**Scg5, Neuroendocrine protein 7B2 in Mus musculus**

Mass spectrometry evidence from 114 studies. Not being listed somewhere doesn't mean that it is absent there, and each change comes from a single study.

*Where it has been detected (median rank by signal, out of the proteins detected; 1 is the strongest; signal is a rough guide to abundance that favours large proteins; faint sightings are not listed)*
- cerebrospinal fluid | rank 44 of 900 (8 studies, middle half 38 to 55)
- pancreatic islets | rank 220 of 4100 (8 studies, middle half 120 to 440)
- MIN6 cells | rank 790 of 5600 (2 studies, 230 to 1400)
- cultured hippocampal neurons | rank 850 of 4400 (1 study)
- pancreatic beta cells | rank 720 of 2700 (2 studies, 45 to 1400)
- hypothalamus | rank 920 of 3900 (9 studies, middle half 810 to 1300)
- urine | rank 570 of 1200 (2 studies, 170 to 970)
- hippocampal neurons | rank 2200 of 8000 (1 study)
- mixed forebrain culture | rank 1500 of 3300 (1 study)
- blood plasma | rank 1300 of 2400 (1 study)
- corpus callosum | rank 1900 of 4500 (1 study)
- spinal cord | rank 1700 of 3400 (2 studies, 1600 to 1800)
- large intestine | rank 2600 of 7300 (1 study)
- ventral tegmental area | rank 1800 of 3200 (1 study)
- cerebral cortex | rank 2600 of 6500 (8 studies, middle half 2400 to 2900)
- Purkinje cells | rank 1700 of 2600 (1 study)
- thalamus | rank 3200 of 8800 (1 study)
- colon | rank 3000 of 6800 (2 studies, 2000 to 4000)
- striatum | rank 2700 of 5700 (5 studies, 1400 to 5800)
- brain | rank 2800 of 5800 (27 studies, middle half 2300 to 3500)
- hippocampus | rank 2600 of 4700 (18 studies, middle half 1500 to 3100)
- cortex | rank 2500 of 4200 (3 studies, 1100 to 3100)
- Neuro-2a cells | rank 3100 of 5500 (2 studies, 1600 to 4500)
- stomach | rank 4000 of 7100 (1 study)
- prefrontal cortex | rank 4000 of 6200 (3 studies, 2900 to 4400)
- cortical neurons | rank 4200 of 7000 (2 studies, 3700 to 4800)
- cerebellum | rank 3700 of 5500 (5 studies, 110 to 4300)
- kidney | rank 6000 of 11000 (1 study)

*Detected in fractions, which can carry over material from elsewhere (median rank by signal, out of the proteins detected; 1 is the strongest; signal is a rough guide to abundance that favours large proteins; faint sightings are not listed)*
- pancreatic islets, culture medium | rank 13 of 110 (1 study)
- brain, peptide fraction (molecular weight cut-off filtrate) | rank 47 of 630 (1 study)
- pancreas, peptide fraction (molecular weight cut-off filtrate) | rank 130 of 470 (1 study)
- inferior colliculus, synaptosome-enriched P2 fraction | rank 800 of 4700 (1 study)

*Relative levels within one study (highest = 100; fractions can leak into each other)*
- lung 100, brain 54, large intestine 23, subcutaneous white adipose tissue 18, down to stomach 12

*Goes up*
- corpus callosum of mice | lysolecithin lesion at 7 dpi vs no injection | 2x (n=4)
- retinas of adult mice treated ex vivo with phorbol ester (PMA) | PKC-alpha knockout vs wild type, both treated with PMA | 2x (n=4)

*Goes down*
- amniotic fluid of mouse fetuses | day 15 vs day 13 | quantified only in day 13 (n=3)
- cerebrospinal fluid of mice | A30P alpha-synuclein transgenic vs wild type, at 18 months of age | 1.5x (n=6)
- cerebrospinal fluid of mice | 18 months vs 3 months of age, A30P transgenic | 1.6x (n=6)
- mouse MIN6 pancreatic beta-cells | Tmed6 knockdown vs control | 1.7x (n=4)
- islets of Langerhans from young adult mice | beta-cell Atg7 knockout vs littermate control | 1.3x (n=3)
- 24 h urine collections from adult LRP2(fl/fl);apoE-Cre mice | proximal tubule megalin deletion vs Cre-negative control, before cardiac arrest and CPR | 4.4x (n=2)

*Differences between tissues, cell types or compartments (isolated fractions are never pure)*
- Mus musculus | brain capillary fraction vs whole brain lysate | quantified only in whole brain (n=4)
- Mus musculus | dorsal spinal cord vs dorsal root ganglia | quantified only in Spinal cord (n=6)
- Mus musculus | kidney vs brain | 1.3x lower (n=2)
- Mus musculus | liver vs brain | 3.8x lower (n=2)